Title: Aedes aegypti Isocitrate dehydrogenase (5566298)

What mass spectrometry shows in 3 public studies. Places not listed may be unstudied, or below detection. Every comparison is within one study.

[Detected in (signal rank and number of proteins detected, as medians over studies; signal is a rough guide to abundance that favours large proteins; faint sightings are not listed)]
* testis (Aedes aegypti with Wolbachia pipientis)	no. 97 of 2400 (1 study)
* embryo (Aedes aegypti with Wolbachia pipientis)	no. 73 of 1000 (1 study)
* Aag-2 cells	no. 110 of 1400 (1 study)
* Aag-2 cells (Aedes aegypti with Chikungunya virus)	no. 120 of 1300 (1 study)
* larva	no. 110 of 860 (1 study)
* adult female	no. 260 of 450 (1 study)